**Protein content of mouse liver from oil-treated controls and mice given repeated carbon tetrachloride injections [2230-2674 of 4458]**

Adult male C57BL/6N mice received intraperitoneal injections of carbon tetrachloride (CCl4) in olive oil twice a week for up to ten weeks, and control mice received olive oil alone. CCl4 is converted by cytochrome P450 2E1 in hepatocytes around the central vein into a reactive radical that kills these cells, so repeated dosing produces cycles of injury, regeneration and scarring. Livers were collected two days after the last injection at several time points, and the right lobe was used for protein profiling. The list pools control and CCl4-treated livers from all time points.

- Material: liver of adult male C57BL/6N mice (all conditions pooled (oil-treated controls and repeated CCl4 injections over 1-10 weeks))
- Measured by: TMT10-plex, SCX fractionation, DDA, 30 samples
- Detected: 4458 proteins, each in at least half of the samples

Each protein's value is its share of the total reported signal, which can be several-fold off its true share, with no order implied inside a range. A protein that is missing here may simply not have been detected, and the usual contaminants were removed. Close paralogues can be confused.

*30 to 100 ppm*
Phospholipid-transporting ATPase ABCA1 (Abca1) [P41233]; ATP-binding cassette sub-family B member 10, mitochondrial (Abcb10) [Q9JI39]; sn-1-specific diacylglycerol lipase ABHD11 (Abhd11) [Q8K4F5]; Lysophosphatidylserine lipase ABHD12 (Abhd12) [Q99LR1]; 2-amino-3-carboxymuconate-6-semialdehyde decarboxylase (Acmsd) [Q8R519]; Peroxisomal acyl-coenzyme A oxidase 3 (Acox3) [Q9EPL9]; Malonate--CoA ligase ACSF3, mitochondrial (Acsf3) [Q3URE1]; Fatty acid CoA ligase Acsl3 (Acsl3) [Q9CZW4]; Actin, alpha cardiac muscle 1 (Actc1/Acta2/Actg2) [P68033]; Actin-like protein 6A (Actl6a) [Q9Z2N8]; Acylphosphatase-1 (Acyp1) [P56376]; Gamma-adducin (Add3) [Q9QYB5]; ADP-dependent glucokinase (Adpgk) [Q8VDL4]; AFG1-like ATPase (Afg1l) [Q3V384]; ATPase family gene 2 protein homolog A (Afg2a) [Q3UMC0]; Arf-GAP domain and FG repeat-containing protein 2 (Agfg2) [Q80WC7]; Protein argonaute-2 (Ago2) [Q8CJG0]; Agrin (Agrn) [A2ASQ1]; Ferroptosis suppressor protein 1 (Aifm2) [Q8BUE4]; AH receptor-interacting protein (Aip) [O08915]; RAC-beta serine/threonine-protein kinase (Akt2) [Q60823].
Dolichyl-phosphate beta-glucosyltransferase (Alg5) [Q9DB25]; N-acetylglucosamine-6-phosphate deacetylase (Amdhd2) [Q8JZV7]; Ankyrin-3 (Ank3) [G5E8K5]; Acidic leucine-rich nuclear phosphoprotein 32 family member B (Anp32b) [Q9EST5]; Acidic leucine-rich nuclear phosphoprotein 32 family member E (Anp32e) [P97822]; AP-1 complex subunit sigma-1A (Ap1s1) [P61967]; AP-2 complex subunit sigma (Ap2s1) [P62743]; Apolipoprotein C-III (Apoc3) [P33622]; Aquaporin-9 (Aqp9) [Q9JJJ3]; Serine/threonine-protein kinase A-Raf (Araf) [P04627]; Rho GTPase-activating protein 17 (Arhgap17) [Q3UIA2]; Rho guanine nucleotide exchange factor 1 (Arhgef1) [Q61210]; Rho guanine nucleotide exchange factor 12 (Arhgef12) [Q8R4H2]; ADP-ribosylation factor-like protein 3 (Arl3) [Q9WUL7]; ADP-ribosylation factor-like protein 6-interacting protein 1 (Arl6ip1) [Q9JKW0]; PRA1 family protein 3 (Arl6ip5) [Q8R5J9]; Armadillo repeat-containing protein 1 (Armc1) [Q9D7A8]; Armadillo repeat-containing protein 10 (Armc10) [Q9D0L7]; Damage-control phosphatase ARMT1 (Armt1) [A6H630]; cAMP-regulated phosphoprotein 19 (Arpp19) [P56212]; Arylsulfatase B (Arsb) [P50429].
Activating signal cointegrator 1 complex subunit 2 (Ascc2) [Q91WR3]; Asparagine synthetase [glutamine-hydrolyzing] (Asns) [Q61024]; Tether containing UBX domain for GLUT4 (Aspscr1) [Q8VBT9]; Isoaspartyl peptidase/L-asparaginase (Asrgl1) [Q8C0M9]; Arginyl-tRNA--protein transferase 1 (Ate1) [Q9Z2A5]; Cysteine protease ATG4B (Atg4b) [Q8BGE6]; Plasma membrane calcium-transporting ATPase 4 (Atp2b4) [Q6Q477]; ATP synthase F(1) complex subunit epsilon, mitochondrial (Atp5f1e) [P56382]; ATP synthase F(0) complex subunit f, mitochondrial (Atp5mf) [P56135]; V-type proton ATPase 116 kDa subunit a 1 (Atp6v0a1) [Q9Z1G4]; BRISC and BRCA1-A complex member 1 (Babam1) [Q3UI43]; BAG family molecular chaperone regulator 5 (Bag5) [Q8CI32]; BRCA2 and CDKN1A-interacting protein (Bccip) [Q9CWI3]; Bcl-2-associated transcription factor 1 (Bclaf1) [Q8K019]; Bisphosphoglycerate mutase (Bpgm) [P15327]; Lys-63-specific deubiquitinase BRCC36 (Brcc3) [P46737]; eIF5-mimic protein 1 (Bzw2) [Q91VK1]; Complement C1s-1 subcomponent (C1s1/C1s2) [Q8CG14]; C4b-binding protein (C4bpa) [P08607]; Complement component C9 (C9) [P06683]; Calcium/calmodulin-dependent protein kinase type II subunit delta (Camk2d) [Q6PHZ2].
Calcium-regulated heat stable protein 1 (Carhsp1) [Q9CR86]; Caspase-6 (Casp6) [O08738]; Caveolae-associated protein 2 (Cavin2) [Q63918]; Mitochondrial potassium channel (Ccdc51) [Q3URS9]; Copper chaperone for superoxide dismutase (Ccs) [Q9WU84]; Antigen-presenting glycoprotein CD1d1 (Cd1d1/Cd1d2) [P11609]; ADP-ribosyl cyclase/cyclic ADP-ribose hydrolase 1 (Cd38) [P56528]; CD5 antigen-like (Cd5l) [Q9QWK4]; CD81 antigen (Cd81) [P35762]; CD82 antigen (Cd82) [P40237]; CUGBP Elav-like family member 1 (Celf1) [P28659]; Ceramide transfer protein (Cert1) [Q9EQG9]; Acylcarnitine hydrolase (Ces2c) [Q91WG0]; Cingulin-like protein 1 (Cgnl1) [Q6AW69]; Coiled-coil-helix-coiled-coil-helix domain-containing protein 2 (Chchd2) [Q9D1L0]; Chitinase domain-containing protein 1 (Chid1) [Q922Q9]; Charged multivesicular body protein 2a (Chmp2a) [Q9DB34]; Charged multivesicular body protein 4b (Chmp4b) [Q9D8B3]; Charged multivesicular body protein 5 (Chmp5) [Q9D7S9]; Beta-chimaerin (Chn2) [Q80XD1]; Calcineurin B homologous protein 1 (Chp1) [P61022].
Claudin-3 (Cldn3) [Q9Z0G9]; CAP-Gly domain-containing linker protein 1 (Clip1) [Q922J3]; Calmin (Clmn) [Q8C5W0]; UMP-CMP kinase 2, mitochondrial (Cmpk2) [Q3U5Q7]; Cytochrome c oxidase assembly factor 6 homolog (Coa6) [Q8BGD8]; Collagen alpha-2(IV) chain (Col4a2) [P08122]; COP9 signalosome complex subunit 7a (Cops7a) [Q9CZ04]; Ubiquinone biosynthesis protein COQ4 homolog, mitochondrial (Coq4) [Q8BGB8]; Ubiquinone biosynthesis monooxygenase COQ6, mitochondrial (Coq6) [Q8R1S0]; Atypical kinase COQ8B, mitochondrial (Coq8b) [Q566J8]; Carnitine O-palmitoyltransferase 1, muscle isoform (Cpt1b) [Q924X2]; Lambda-crystallin homolog (Cryl1) [Q99KP3]; Cysteine and glycine-rich protein 3 (Csrp3) [P50462]; Chymotrypsinogen B (Ctrb1) [Q9CR35]; Protein CutA (Cuta) [Q9CQ89]; Cytochrome P450 20A1 (Cyp20a1) [Q8BKE6]; 7-alpha-hydroxycholest-4-en-3-one 12-alpha-hydroxylase (Cyp8b1) [O88962]; Disheveled-associated activator of morphogenesis 1 (Daam1) [Q8BPM0]; Disabled homolog 2 (Dab2) [P98078]; Dolichyl-diphosphooligosaccharide--protein glycosyltransferase subunit DAD1 (Dad1) [P61804]; Dynactin subunit 4 (Dctn4) [Q8CBY8].
Putative hydrolase DDAH2 (Ddah2) [Q99LD8]; DDRGK domain-containing protein 1 (Ddrgk1) [Q80WW9]; ATP-dependent RNA helicase DDX3Y (Ddx3y) [Q62095]; ATP-dependent RNA helicase DDX42 (Ddx42) [Q810A7]; Diacylglycerol O-acyltransferase 2 (Dgat2) [Q9DCV3]; Dehydrogenase/reductase SDR family member 7B (Dhrs7b) [Q99J47]; ATP-dependent DNA/RNA helicase DHX36 (Dhx36) [Q8VHK9]; DnaJ homolog subfamily B member 1 (Dnajb1) [Q9QYJ3]; DnaJ homolog subfamily B member 12 (Dnajb12) [Q9QYI4]; DnaJ homolog subfamily B member 4 (Dnajb4) [Q9D832]; DnaJ homolog subfamily B member 6 (Dnajb6) [O54946]; DnaJ homolog subfamily C member 10 (Dnajc10) [Q9DC23]; Mitochondrial import inner membrane translocase subunit TIM14 (Dnajc19) [Q9CQV7]; DnaJ homolog subfamily C member 7 (Dnajc7) [Q9QYI3]; Dolichol-phosphate mannosyltransferase subunit 1 (Dpm1) [O70152]; Dipeptidyl peptidase 2 (Dpp7) [Q9ET22]; Dipeptidyl peptidase 9 (Dpp9) [Q8BVG4]; Developmentally-regulated GTP-binding protein 2 (Drg2) [Q9QXB9]; Eosinophil cationic protein 2 (Ear2) [P97425]; Endothelin-converting enzyme 1 (Ece1) [Q4PZA2]; Enhancer of mRNA-decapping protein 4 (Edc4) [Q3UJB9].
Translation initiation factor eIF2B subunit alpha (Eif2b1) [Q99LC8]; Translation initiation factor eIF2B subunit beta (Eif2b2) [Q99LD9]; Translation initiation factor eIF2B subunit epsilon (Eif2b5) [Q8CHW4]; Eukaryotic translation initiation factor 4E (Eif4e) [P63073]; Eukaryotic translation initiation factor 4 gamma 3 (Eif4g3) [Q80XI3]; ER membrane protein complex subunit 3 (Emc3) [Q99KI3]; ER membrane protein complex subunit 4 (Emc4) [Q9CZX9]; ER membrane protein complex subunit 8 (Emc8) [O70378]; Echinoderm microtubule-associated protein-like 2 (Eml2) [Q7TNG5]; Erbin (Erbin) [Q80TH2]; Ergosterol biosynthetic protein 28 homolog (Erg28) [Q9ERY9]; Endoplasmic reticulum-Golgi intermediate compartment protein 3 (Ergic3) [Q9CQE7]; Endoplasmic reticulum lectin 1 (Erlec1) [Q8VEH8]; Endoplasmic reticulum metallopeptidase 1 (Ermp1) [Q3UVK0]; RNA-binding protein EWS (Ewsr1) [Q61545]; Junctional adhesion molecule A (F11r) [O88792]; Coagulation factor XIII A chain (F13a1) [Q8BH61]; Acyl-CoA 6-desaturase (Fads2) [Q9Z0R9]; FERM, ARHGEF and pleckstrin domain-containing protein 1 (Farp1) [F8VPU2]; FERM, ARHGEF and pleckstrin domain-containing protein 2 (Farp2) [Q91VS8]; rRNA 2'-O-methyltransferase fibrillarin (Fbl) [P35550].
F-box only protein 22 (Fbxo22) [Q78JE5]; Flap endonuclease 1 (Fen1) [P39749]; FHF complex subunit HOOK interacting protein 2A (Fhip2a) [Q8CDM8]; Peptidyl-prolyl cis-trans isomerase FKBP11 (Fkbp11) [Q9D1M7]; Protein farnesyltransferase/geranylgeranyltransferase type-1 subunit alpha (Fnta) [Q61239]; Fucose mutarotase (Fuom) [Q8R2K1]; Large ribosomal subunit protein mL64 (Gadd45gip1) [Q9CR59]; Cyclin-G-associated kinase (Gak) [Q99KY4]; N-acetylgalactosamine-6-sulfatase (Galns) [Q571E4]; Glycine amidinotransferase, mitochondrial (Gatm) [Q9D964]; FAD-linked sulfhydryl oxidase ALR (Gfer) [P56213]; Ribosome-releasing factor 2, mitochondrial (Gfm2) [Q8R2Q4]; Glutathione hydrolase 5 proenzyme (Ggt5) [Q9Z2A9]; Glia maturation factor gamma (Gmfg) [Q9ERL7]; GMP reductase 2 (Gmpr2) [Q99L27]; Guanine nucleotide-binding protein G(q) subunit alpha (Gnaq) [P21279]; Guanine nucleotide-binding protein-like 1 (Gnl1) [P36916]; Phosphatidylinositol-glycan-specific phospholipase D (Gpld1) [O70362]; Transmembrane glycoprotein NMB (Gpnmb) [Q99P91]; Growth factor receptor-bound protein 7 (Grb7) [Q03160]; General transcription factor II-I (Gtf2i) [Q9ESZ8].
Guanylate cyclase soluble subunit beta-1 (Gucy1b1) [O54865]; Glycogen [starch] synthase, muscle (Gys1) [Q9Z1E4]; Histidine--tRNA ligase, mitochondrial (Hars2) [Q99KK9]; Hematopoietic lineage cell-specific protein (Hcls1) [P49710]; Haloacid dehalogenase-like hydrolase domain-containing 5 (Hdhd5) [Q91WM2]; Adenosine 5'-monophosphoramidase HINT3 (Hint3) [Q9CPS6]; Huntingtin-interacting protein 1-related protein (Hip1r) [Q9JKY5]; Porphobilinogen deaminase (Hmbs) [P22907]; Hepatocyte nuclear factor 4-alpha (Hnf4a) [P49698]; Heterogeneous nuclear ribonucleoprotein H (Hnrnph1) [O35737]; Hippocalcin-like protein 1 (Hpcal1) [P62748]; Heat shock 70 kDa protein 13 (Hspa13) [Q8BM72]; Heat shock protein beta-8 (Hspb8) [Q9JK92]; 17S U2 SnRNP complex component HTATSF1 (Htatsf1) [Q8BGC0]; Serine protease HTRA2, mitochondrial (Htra2) [Q9JIY5]; Probable gluconokinase (Idnk) [Q8R0J8]; Interferon-induced helicase C domain-containing protein 1 (Ifih1) [Q8R5F7]; Interferon-induced protein with tetratricopeptide repeats 3 (Ifit3) [Q64345]; Interleukin enhancer-binding factor 3 (Ilf3) [Q9Z1X4]; 2-hydroxyacyl-CoA lyase 2 (Ilvbl) [Q8BU33]; Iron-sulfur cluster assembly 2 homolog, mitochondrial (Isca2) [Q9DCB8].
Inositol-3-phosphate synthase 1 (Isyna1) [Q9JHU9]; Integrin beta-2 (Itgb2) [P11835]; Intersectin-1 (Itsn1) [Q9Z0R4]; Uncharacterized protein KIAA1671 (Kiaa1671) [Q8BRV5]; Keratin, type II cytoskeletal 7 (Krt7) [Q9DCV7]; Probable leucine--tRNA ligase, mitochondrial (Lars2) [Q8VDC0]; Lipid droplet-associated hydrolase (Ldah) [Q8BVA5]; Acyl-CoA:lysophosphatidylglycerol acyltransferase 1 (Lpgat1) [Q91YX5]; Lipopolysaccharide-responsive and beige-like anchor protein (Lrba) [Q9ESE1]; Protein LSM12 (Lsm12) [Q9D0R8]; U6 snRNA-associated Sm-like protein LSm2 (Lsm2) [O35900]; Lipolysis-stimulated lipoprotein receptor (Lsr) [Q99KG5]; Luc7-like protein 3 (Luc7l3) [Q5SUF2]; Acyl-protein thioesterase 2 (Lypla2) [Q9WTL7]; Amine oxidase [flavin-containing] A (Maoa) [Q64133]; Multiple coagulation factor deficiency protein 2 homolog (Mcfd2) [Q8K5B2]; DNA replication licensing factor MCM6 (Mcm6) [P97311]; Malignant T-cell-amplified sequence 1 (Mcts1) [Q9DB27]; Magnesium-dependent phosphatase 1 (Mdp1) [Q9D967]; Methyl-CpG-binding protein 2 (Mecp2) [Q9Z2D6]; LRP chaperone MESD (Mesd) [Q9ERE7].
MICOS complex subunit MIC13 (Micos13) [Q8R404]; Migration and invasion enhancer 1 (Mien1) [Q9CQ86]; Macrophage migration inhibitory factor (Mif) [P34884]; Protein MON2 homolog (Mon2) [Q80TL7]; Myosin phosphatase Rho-interacting protein (Mprip) [P97434]; Methylthioribose-1-phosphate isomerase (Mri1) [Q9CQT1]; Large ribosomal subunit protein uL13m (Mrpl13) [Q9D1P0]; Large ribosomal subunit protein uL22m (Mrpl22) [Q8BU88]; Large ribosomal subunit protein bL32m (Mrpl32) [Q9DCI9]; Large ribosomal subunit protein mL41 (Mrpl41) [Q9CQN7]; Large ribosomal subunit protein mL44 (Mrpl44) [Q9CY73]; Large ribosomal subunit protein uL29m (Mrpl47) [Q8K2Y7]; Large ribosomal subunit protein mL53 (Mrpl53) [Q9D1H8]; Large ribosomal subunit protein mL62 (Mrpl58) [Q8R035]; Small ribosomal subunit protein mS40 (Mrps18b) [Q99N84]; Large ribosomal subunit protein mL65 (Mrps30) [Q9D0G0]; Small ribosomal subunit protein mS35 (Mrps35) [Q8BJZ4]; Ribosome-recycling factor, mitochondrial (Mrrf) [Q9D6S7]; Metallothionein-1 (Mt1) [P02802]; ATP synthase F(0) complex subunit 8 (Mtatp8) [P03930]; Monofunctional C1-tetrahydrofolate synthase, mitochondrial (Mthfd1l) [Q3V3R1].
Exosome RNA helicase MTR4 (Mtrex) [Q9CZU3]; Protein MTSS 1 (Mtss1) [Q8R1S4]; Microtubule-associated tumor suppressor 1 homolog (Mtus1) [Q5HZI1]; Myelin expression factor 2 (Myef2) [Q8C854]; Myosin light chain 3 (Myl3) [P09542]; Myosin regulatory light polypeptide 9 (Myl9) [Q9CQ19]; Unconventional myosin-IXb (Myo9b) [Q9QY06]; Myoferlin (Myof) [Q69ZN7]; Myomesin-3 (Myom3) [A2ABU4]; Myotilin (Myot) [Q9JIF9]; N-alpha-acetyltransferase 16, NatA auxiliary subunit (Naa16) [Q9DBB4]; N-alpha-acetyltransferase 25, NatB auxiliary subunit (Naa25) [Q8BWZ3]; Glutamine-dependent NAD(+) synthetase (Nadsyn1) [Q711T7]; Nuclear cap-binding protein subunit 1 (Ncbp1) [Q3UYV9]; Neutral cholesterol ester hydrolase 1 (Nceh1) [Q8BLF1]; SH2/SH3 adapter protein Nck1 (Nck1) [Q99M51]; Nicastrin (Ncstn) [P57716]; NADH dehydrogenase [ubiquinone] 1 alpha subcomplex subunit 11 (Ndufa11) [Q9D8B4]; NADH dehydrogenase [ubiquinone] 1 alpha subcomplex subunit 6 (Ndufa6) [Q9CQZ5]; NADH dehydrogenase [ubiquinone] 1 alpha subcomplex subunit 8 (Ndufa8) [Q9DCJ5]; NADH dehydrogenase [ubiquinone] flavoprotein 3, mitochondrial (Ndufv3) [Q8BK30].
Nuclear factor 1 C-type (Nfic) [P70255]; Nuclear factor 1 X-type (Nfix) [P70257]; Protein Niban 1 (Niban1) [Q3UW53]; NLR family member X1 (Nlrx1) [Q3TL44]; NAD(P)H dehydrogenase [quinone] 1 (Nqo1) [Q64669]; Nucleobindin-2 (Nucb2) [P81117]; Nuclear ubiquitous casein and cyclin-dependent kinase substrate 1 (Nucks1) [Q80XU3]; NudC domain-containing protein 1 (Nudcd1) [Q6PIP5]; NudC domain-containing protein 2 (Nudcd2) [Q9CQ48]; Mitochondrial coenzyme A diphosphatase NUDT8 (Nudt8) [Q9CR24]; Nuclear pore complex protein Nup155 (Nup155) [Q99P88]; Nuclear pore complex protein Nup160 (Nup160) [Q9Z0W3]; Obscurin (Obscn) [A2AAJ9]; Opioid growth factor receptor (Ogfr) [Q99PG2]; Oxysterol-binding protein-related protein 8 (Osbpl8) [B9EJ86]; Oxidation resistance protein 1 (Oxr1) [Q4KMM3]; Palladin (Palld) [Q9ET54]; Bifunctional 3'-phosphoadenosine 5'-phosphosulfate synthase 1 (Papss1) [Q60967]; Membrane progesterone receptor epsilon (Paqr9) [Q6TCG2]; PRKC apoptosis WT1 regulator protein (Pawr) [Q925B0]; Protein-L-isoaspartate O-methyltransferase domain-containing protein 1 (Pcmtd1) [P59913].
PEST proteolytic signal-containing nuclear protein (Pcnp) [Q6P8I4]; Programmed cell death protein 6 (Pdcd6) [P12815]; 2',5'-phosphodiesterase 12 (Pde12) [Q3TIU4]; [Pyruvate dehydrogenase (acetyl-transferring)] kinase isozyme 1, mitochondrial (Pdk1) [Q8BFP9]; Sister chromatid cohesion protein PDS5 homolog B (Pds5b) [Q4VA53]; Protein pelota homolog (Pelo) [Q80X73]; Prefoldin subunit 2 (Pfdn2) [O70591]; Prefoldin subunit 5 (Pfdn5) [Q9WU28]; Prefoldin subunit 6 (Pfdn6) [Q03958]; PHD finger-like domain-containing protein 5A (Phf5a) [P83870]; 14 kDa phosphohistidine phosphatase (Phpt1) [Q9DAK9]; Phosphoinositide 3-kinase regulatory subunit 4 (Pik3r4) [Q8VD65]; Protein PML (Pml) [Q60953]; Bifunctional polynucleotide phosphatase/kinase (Pnkp) [Q9JLV6]; Pinin (Pnn) [O35691]; Calcium-independent phospholipase A2-gamma (Pnpla8) [Q8K1N1]; DNA-directed RNA polymerases I, II, and III subunit RPABC3 (Polr2h) [Q923G2]; Periostin (Postn) [Q62009]; Inositol hexakisphosphate and diphosphoinositol-pentakisphosphate kinase 2 (Ppip5k2) [Q6ZQB6]; Protein phosphatase 1G (Ppm1g) [Q61074]; Protein phosphatase methylesterase 1 (Ppme1) [Q8BVQ5].
Serine/threonine-protein phosphatase PP1-beta catalytic subunit (Ppp1cb) [P62141]; Protein phosphatase 1 regulatory subunit 21 (Ppp1r21) [Q3TDD9]; 5'-AMP-activated protein kinase subunit beta-1 (Prkab1) [Q9R078]; Interferon-inducible double-stranded RNA-dependent protein kinase activator A (Prkra) [Q9WTX2]; Vitamin K-dependent protein C (Proc) [P33587]; Ribose-phosphate pyrophosphokinase 2 (Prps2) [Q9CS42]; Protein PRRC2A (Prrc2a) [Q7TSC1]; Proteasome subunit beta type-10 (Psmb10) [O35955]; Proteasome activator complex subunit 4 (Psme4) [Q5SSW2]; Tyrosine-protein phosphatase non-receptor type 11 (Ptpn11) [P35235]; Tyrosine-protein phosphatase non-receptor type 23 (Ptpn23) [Q6PB44]; Receptor-type tyrosine-protein phosphatase C (Ptprc) [P06800]; Pyrroline-5-carboxylate reductase 3 (Pycr3) [Q9DCC4]; Partner of Y14 and mago (Pym1) [Q8CHP5]; Ras-related protein Rab-21 (Rab21) [P35282]; Ras-related protein Rab-32 (Rab32) [Q9CZE3]; Ras-related protein Rab-35 (Rab35) [Q6PHN9]; Ras-related protein Rab-4A (Rab4a) [P56371]; Ras-related protein Rab-5A (Rab5a) [Q9CQD1]; Ras-related protein Rab-5B (Rab5b) [P61021]; Geranylgeranyl transferase type-2 subunit beta (Rabggtb) [P53612].
Double-strand-break repair protein rad21 homolog (Rad21) [Q61550]; Ran-binding protein 3 (Ranbp3) [Q9CT10]; Ras-related protein Rap-1A (Rap1a) [P62835]; RNA-binding protein 10 (Rbm10) [Q99KG3]; RNA-binding protein 3 (Rbm3) [O89086]; RNA-binding protein 47 (Rbm47) [Q91WT8]; RNA-binding protein 8A (Rbm8a) [Q9CWZ3]; RNA-binding protein with multiple splicing (Rbpms) [Q9WVB0]; Reticulocalbin-2 (Rcn2) [Q8BP92]; Receptor expression-enhancing protein 5 (Reep5) [Q60870]; Receptor expression-enhancing protein 6 (Reep6) [Q9JM62]; Transcription factor p65 (Rela) [Q04207]; GTP-binding protein Rheb (Rheb) [Q921J2]; Ribonuclease T2-B (Rnaset2b/Rnaset2a) [C0HKG6]; Rho-associated protein kinase 2 (Rock2) [P70336]; Replication protein A 70 kDa DNA-binding subunit (Rpa1) [Q8VEE4]; Ribosomal protein eL22-like 1 (Rpl22l1) [Q9D7S7]; Large ribosomal subunit protein eL31 (Rpl31) [P62900]; Large ribosomal subunit protein eL37 (Rpl37) [Q9D823]; Regulation of nuclear pre-mRNA domain-containing protein 1B (Rprd1b) [Q9CSU0]; Ribosomal protein S6 kinase alpha-3 (Rps6ka3) [P18654].
Ras-related GTP-binding protein C (Rragc) [Q99K70]; Retinoic acid receptor RXR-alpha (Rxra) [P28700]; Protein S100-A10 (S100a10) [P08207]; Protein S100-A13 (S100a13) [P97352]; Serine--tRNA ligase, mitochondrial (Sars2) [Q9JJL8]; U4/U6.U5 tri-snRNP-associated protein 1 (Sart1) [Q9Z315]; Scavenger receptor class B member 1 (Scarb1) [Q61009]; Lysosome membrane protein 2 (Scarb2) [O35114]; N-terminal kinase-like protein (Scyl1) [Q9EQC5]; Epimerase family protein SDR39U1 (Sdr39u1) [Q5M8N4]; Short-chain dehydrogenase/reductase family 42E member 1 (Sdr42e1) [Q9D665]; Serine dehydratase-like (Sdsl) [Q8R238]; Protein transport protein Sec16B (Sec16b) [Q91XT4]; Selenoprotein P (Selenop) [P70274]; Serine protease inhibitor A3M (Serpina3m) [Q03734]; Sideroflexin-3 (Sfxn3) [Q91V61]; Sideroflexin-5 (Sfxn5) [Q925N0]; Serine/threonine-protein kinase Sgk2 (Sgk2) [Q9QZS5]; SH3 domain-binding glutamic acid-rich-like protein 2 (Sh3bgrl2) [Q8BG73]; Endophilin-A2 (Sh3gl1) [Q62419]; Sialate O-acetylesterase (Siae) [P70665].
Sigma non-opioid intracellular receptor 1 (Sigmar1) [O55242]; NAD-dependent protein deacetylase sirtuin-3 (Sirt3) [Q8R104]; SLAIN motif-containing protein 2 (Slain2) [Q8CI08]; Mitochondrial 2-oxodicarboxylate carrier (Slc25a21) [Q8BZ09]; Mitochondrial adenyl nucleotide antiporter SLC25A23 (Slc25a23) [Q6GQS1]; Solute carrier family 25 member 45 (Slc25a45) [Q8CFJ7]; Solute carrier family 22 member 18 (Slc67a1) [Q78KK3]; Stromal membrane-associated protein 1 (Smap1) [Q91VZ6]; SWI/SNF-related matrix-associated actin-dependent regulator of chromatin subfamily A member 4 (Smarca4) [Q3TKT4]; SWI/SNF complex subunit SMARCC2 (Smarcc2) [Q6PDG5]; WD40 repeat-containing protein SMU1 (Smu1) [Q3UKJ7]; Synaptosomal-associated protein 47 (Snap47) [Q8R570]; Vacuolar-sorting protein SNF8 (Snf8) [Q9CZ28]; U1 small nuclear ribonucleoprotein A (Snrpa) [Q62189]; Small nuclear ribonucleoprotein-associated protein B (Snrpb/Snrpn) [P27048]; SNW domain-containing protein 1 (Snw1) [Q9CSN1]; Sorting nexin-7 (Snx7) [Q9CY18]; Sterol O-acyltransferase 2 (Soat2) [O88908]; Vinexin (Sorbs3) [Q9R1Z8]; Spartin (Spart) [Q8R1X6]; Serine palmitoyltransferase 2 (Sptlc2) [P97363].
Squalene monooxygenase (Sqle) [P52019]; Sequestosome-1 (Sqstm1) [Q64337]; Signal recognition particle 19 kDa protein (Srp19) [Q9D7A6]; Serine/arginine repetitive matrix protein 1 (Srrm1) [Q52KI8]; Serine/arginine-rich splicing factor 3 (Srsf3) [P84104]; Sulfiredoxin-1 (Srxn1) [Q9D975]; Double-stranded RNA-binding protein Staufen homolog 1 (Stau1) [Q9Z108]; Metalloreductase STEAP3 (Steap3) [Q8CI59]; Serine/threonine-protein kinase 24 (Stk24/Stk26) [Q99KH8]; Stathmin (Stmn1) [P54227]; Stomatin (Stom) [P54116]; Striatin (Strn) [O55106]; Syntaxin-5 (Stx5) [Q8K1E0]; Syntaxin-binding protein 2 (Stxbp2) [Q64324]; ATP-dependent RNA helicase SUPV3L1, mitochondrial (Supv3l1) [Q80YD1]; Surfeit locus protein 4 (Surf4) [Q64310]; Supervillin (Svil) [Q8K4L3]; Symplekin (Sympk) [Q80X82]; Tapasin (Tapbp) [Q9R233]; Tapasin-related protein (Tapbpl) [Q8VD31]; Tax1-binding protein 3 (Tax1bp3) [Q9DBG9].
Tubulin-specific chaperone D (Tbcd) [Q8BYA0]; Tubulin-specific chaperone cofactor E-like protein (Tbcel) [Q8C5W3]; FAST kinase domain-containing protein 4 (Tbrg4) [Q91YM4]; Transferrin receptor protein 2 (Tfr2) [Q9JKX3]; THO complex subunit 2 (Thoc2) [B1AZI6]; Thymocyte nuclear protein 1 (Thyn1) [Q91YJ3]; Nucleolysin TIAR (Tial1) [P70318]; Mitochondrial import inner membrane translocase subunit Tim23 (Timm23) [Q9WTQ8]; TIP41-like protein (Tiprl) [Q8BH58]; Translation machinery-associated protein 7 (Tma7) [Q8K003]; Voltage-gated monoatomic cation channel TMEM109 (Tmem109) [Q3UBX0]; Transmembrane protein 33 (Tmem33) [Q9CR67]; Trimeric intracellular cation channel type B (Tmem38b) [Q9DAV9]; Sigma intracellular receptor 2 (Tmem97) [Q8VD00]; Trimethyllysine dioxygenase, mitochondrial (Tmlhe) [Q91ZE0]; Thioredoxin-related transmembrane protein 1 (Tmx1) [Q8VBT0]; Thioredoxin-related transmembrane protein 2 (Tmx2) [Q9D710]; Troponin C, skeletal muscle (Tnnc2) [P20801]; Transportin-3 (Tnpo3) [Q6P2B1]; Tripeptidyl-peptidase 1 (Tpp1) [O89023]; TraB domain-containing protein (Trabd) [Q99JY4].
Tumor necrosis factor receptor type 1-associated DEATH domain protein (Tradd) [Q3U0V2]; E3 ubiquitin-protein ligase TRIP12 (Trip12) [G5E870]; Tetraspanin-31 (Tspan31) [Q9CQ88]; Thiosulfate sulfurtransferase/rhodanese-like domain-containing protein 3 (Tstd3) [Q9D0B5]; Twinfilin-2 (Twf2) [Q9Z0P5]; Thioredoxin domain-containing protein 12 (Txndc12) [Q9CQU0]; Thioredoxin domain-containing protein 9 (Txndc9) [Q9CQ79]; Thymidine phosphorylase (Tymp) [Q99N42]; UDP-N-acetylhexosamine pyrophosphorylase (Uap1) [Q91YN5]; Ubiquitin-like modifier-activating enzyme 5 (Uba5) [Q8VE47]; Ubiquitin domain-containing protein UBFD1 (Ubfd1) [Q78JW9]; E3 ubiquitin-protein ligase UBR2 (Ubr2) [Q6WKZ8]; UBX domain-containing protein 6 (Ubxn6) [Q99PL6]; Cytochrome b-c1 complex subunit 6, mitochondrial (Uqcrh) [P99028]; Ubiquitin carboxyl-terminal hydrolase 39 (Usp39) [Q3TIX9]; Vitamin K epoxide reductase complex subunit 1-like protein 1 (Vkorc1l1) [Q6TEK5]; Vacuolar protein sorting-associated protein 26B (Vps26b) [Q8C0E2]; Vacuolar protein-sorting-associated protein 36 (Vps36) [Q91XD6]; Actin-binding protein WASF2 (Wasf2) [Q8BH43]; WASH complex subunit 4 (Washc4) [Q3UMB9]; WASH complex subunit 5 (Washc5) [Q8C2E7].
WD repeat domain phosphoinositide-interacting protein 2 (Wipi2) [Q80W47]; Tyrosine--tRNA ligase, mitochondrial (Yars2) [Q8BYL4]; Zinc finger CCCH domain-containing protein 18 (Zc3h18) [Q0P678]; Centromere/kinetochore protein zw10 homolog (Zw10) [O54692].